Title: Itgb1 (Integrin beta-1), Rattus norvegicus

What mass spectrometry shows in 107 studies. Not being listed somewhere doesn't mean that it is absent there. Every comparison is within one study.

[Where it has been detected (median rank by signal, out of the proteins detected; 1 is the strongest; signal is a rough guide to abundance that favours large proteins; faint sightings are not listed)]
- cardiac fibroblasts: #53 of 2800 (1 study)
- R28 cells: #71 of 4200 (1 study)
- Sertoli cells: #91 of 4400 (1 study)
- cultured neuronal cells: #130 of 6300 (1 study)
- lung: #140 of 5100 (3 studies, 120 to 260)
- glomerulus: #170 of 6200 (1 study)
- astrocytes: #130 of 2200 (2 studies, 120 to 130)
- cardiomyocytes: #160 of 3500 (4 studies, 130 to 200)
- cardiomyocyte-neuron co-culture: #180 of 2500 (1 study)
- biotube graft: #150 of 1600 (1 study)
- bone marrow mesenchymal stromal cells: #350 of 7300 (1 study)
- atrial cardiomyocytes: #280 of 4400 (1 study)
- colon: #220 of 1800 (1 study)
- spleen: #310 of 2600 (1 study)
- primitive heart tube: #540 of 7100 (1 study)
- right atrium: #490 of 5700 (1 study)
- cochlea: #310 of 2000 (1 study)
- left ventricle: #510 of 5400 (1 study)
- heart ventricle: #330 of 2100 (1 study)
- blood: #270 of 1400 (1 study)
- left atrium: #550 of 5600 (1 study)
- tendon: #110 of 220 (1 study)
- PC12 cells: #460 of 3600 (1 study)
- kidney tubules: #620 of 5900 (1 study)
- right ventricle: #460 of 3200 (2 studies, 440 to 470)
- neurointermediate lobe of pituitary: #730 of 7400 (2 studies, 670 to 790)
- kidney: #560 of 4000 (6 studies, 490 to 720)
- INS-1 832/13 cells: #580 of 3200 (1 study)
- heart left ventricle: #600 of 3300 (4 studies, 430 to 1400)
- heart primordium: #920 of 7200 (1 study)
- trigeminal ganglion: #750 of 4800 (1 study)
- heart: #510 of 2100 (13 studies, middle half 420 to 620)
- INS-1E cells: #890 of 6300 (2 studies, 580 to 1200)
- submandibular gland: #820 of 4700 (1 study)
- ovary: #610 of 2400 (1 study)
- intestinal fluid: #280 of 480 (1 study)
- skeletal muscle: #670 of 2600 (2 studies, 600 to 750)
- spinal cord: #1000 of 5500 (4 studies, 750 to 1400)
- C6 cells: #480 of 1100 (2 studies, 350 to 610)
- lateral septum: #920 of 3800 (1 study)
- NR8383 cells: #910 of 3700 (2 studies, 730 to 1100)
- thymus: #940 of 3800 (1 study)
- INS-1 cells: #1100 of 5000 (1 study)
- liver: #910 of 3300 (13 studies, middle half 860 to 1100)
- skin: #450 of 780 (1 study)
- RCS cells: #980 of 3400 (1 study)
- prostate: #1100 of 3900 (1 study)
- oligodendrocyte precursor cells: #1100 of 3400 (1 study)
- muscle: #730 of 1400 (1 study)
- NR8383 macrophages: #740 of 1300 (1 study)
- plantaris muscle: #750 of 1100 (1 study)
- frontal cortex: #1700 of 5800 (2 studies, 1400 to 2000)
- spermatids: #1500 of 4200 (1 study)
- spermatocytes: #1600 of 4300 (1 study)
- primary hepatocytes: #1200 of 2200 (1 study)
- testis: #1500 of 3000 (4 studies, 1300 to 1600)
- hippocampus: #1900 of 4800 (7 studies, 1000 to 2900)
- brain: #1600 of 3300 (8 studies, middle half 1600 to 1700)
- urine: #1200 of 1900 (1 study)
- medial prefrontal cortex: #2000 of 4500 (1 study)
- cortical neurons: #2100 of 4700 (1 study)
- nucleus accumbens: #2300 of 5900 (2 studies, 2300 to 2400)
- cerebral cortex: #2000 of 3900 (1 study)
- medial amygdala: #2200 of 4500 (1 study)
- neocortex: #2100 of 3300 (1 study)
- cerebellum molecular layer: #3000 of 5100 (1 study)
- cerebellar white matter: #3200 of 4900 (1 study)

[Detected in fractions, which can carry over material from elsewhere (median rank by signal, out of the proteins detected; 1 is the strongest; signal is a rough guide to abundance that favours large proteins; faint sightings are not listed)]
- L6 myoblasts, membranes: #25 of 6200 (1 study)
- cortical neurons, cell surface: #36 of 830 (1 study)
- cardiomyocytes, membranes and myofilaments: #61 of 1500 (1 study)
- cultured neuronal cells, culture medium: #180 of 2900 (1 study)
- C6 cells, extracellular vesicles: #41 of 140 (1 study)
- PC12 cells, culture medium: #180 of 1600 (2 studies, 120 to 250)
- right ventricle, mitochondria: #350 of 2500 (1 study)
- INS-1E cells, membranes: #1100 of 9300 (1 study)
- liver, microsomes: #930 of 5400 (1 study)
- INS-1E cells, nucleus: #1400 of 9300 (1 study)
- hippocampus, synaptoneurosomes: #1100 of 3800 (1 study)

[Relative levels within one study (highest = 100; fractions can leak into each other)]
- lung 100, spleen 42, heart 37, kidney 37, down to brain 6
- lung 100, kidney 40, skeletal muscle 24, testis 8
- microvascular fragment spheroids 100, angiotumoroids 65, tumor cell spheroids 31
- fractions of INS-1E cells: nucleus 100, membranes 95, whole 89, cytoplasm 7

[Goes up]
- angiotumoroid (tumor cells plus microvascular fragments) vs tumor cell spheroid — angiotumoroids of primary rat breast tumor cells co-cultured with adipose-derived microvascular fragments in low-attachment culture vs spheroids of primary rat breast tumor cells grown in low-attachment culture — 2.1x (n=4)
- MCAO with 7 days reperfusion vs sham — right cerebral cortex of adult rats — 1.6x (n=4)
- MCAO with 14 days reperfusion vs sham — right cerebral cortex of adult rats — 1.6x (n=4)
- NHE6 knockout vs wild type — hippocampus of 8.5-month-old male rats — 1.3x (n=7)
- VAMP7 knockout vs wild type — secreted proteins in the culture medium of rat PC12 cells — 2.7x (n=3)

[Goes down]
- angiotumoroid (tumor cells plus microvascular fragments) vs microvascular fragment spheroid — angiotumoroids of primary rat breast tumor cells co-cultured with adipose-derived microvascular fragments in low-attachment culture vs spheroids of rat adipose-derived microvascular fragments grown in low-attachment culture — 1.5x (n=4)
- 7-day myotubes vs undifferentiated myoblasts — membrane-enriched fraction of rat L6 myoblast cell line differentiated into myotubes — 1.7x (n=3)
- pork protein diet vs casein diet — liver of male Sprague-Dawley rats — 1.7x (n=10)

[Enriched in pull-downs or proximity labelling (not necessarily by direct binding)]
- UV crosslinking vs no UV, after pacSph labelling — streptavidin pull-downs of pacSph-labelled sphingolipid-protein complexes from Sgpl1-knockout rat Ins1E cells — 5.7x (n=4, technical repeats)

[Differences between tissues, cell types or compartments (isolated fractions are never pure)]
- C6 glioma cells vs astrocytes — Rattus norvegicus — 3.3x lower (n=11)
- cardiac fibroblasts vs cardiomyocytes — Rattus norvegicus — 2.2x higher (n=3)
- cytoplasm vs total lysate — Rattus norvegicus INS-1E cells — 16x lower (n=3)
- kidney vs lung — Rattus norvegicus — 2.5x lower (n=8, technical repeats)
- kidney vs liver — Rattus norvegicus — 1.8x higher (n=3)
- tubules vs glomeruli, after ex vivo perifusion — Rattus norvegicus — 4.5x lower (n=3)
- liver vs brain — Rattus norvegicus — 2.1x higher (n=8, technical repeats)
- lung vs kidney — Rattus norvegicus — 2.3x higher (n=4)
- skeletal muscle vs liver, both fresh frozen — Rattus norvegicus — 1.6x higher (n=4)
- skeletal muscle vs heart — Rattus norvegicus — 2.3x lower (n=8, technical repeats)
- leg muscle vs kidney — Rattus norvegicus — 1.5x lower (n=4)
- testis vs kidney — Rattus norvegicus — 4.9x lower (n=4)